== STK4, Serine/threonine kinase 4 in Sus scrofa [K7GR63] ==

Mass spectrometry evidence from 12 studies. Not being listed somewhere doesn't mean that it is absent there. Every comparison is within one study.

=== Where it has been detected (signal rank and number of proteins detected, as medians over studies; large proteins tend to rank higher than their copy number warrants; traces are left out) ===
- peripheral blood mononuclear cells  rank 960 of 2800 (1 study)
- proximal colon  rank 1300 of 3500 (1 study)
- jejunum  rank 1200 of 3500 (1 study)
- cecum  rank 1400 of 3500 (1 study)
- airway leukocytes  rank 1100 of 2400 (1 study)
- pancreatic ductal organoids  rank 2200 of 8300 (1 study)
- ileum  rank 1400 of 3300 (1 study)
- endometrium  rank 1900 of 5100 (1 study)
- lung  rank 2100 of 6100 (1 study)
- duodenum  rank 1800 of 3500 (1 study)
- lung lower lobe  rank 1900 of 3200 (1 study)
- lung upper lobe  rank 1900 of 2900 (1 study)
- pancreas  rank 3000 of 6500 (2 studies, 2500 to 3600)
- lung  rank 2900 of 4600 (1 study)
- liver  rank 3200 of 5600 (1 study)
- cerebral cortex  rank 3000 of 4600 (1 study)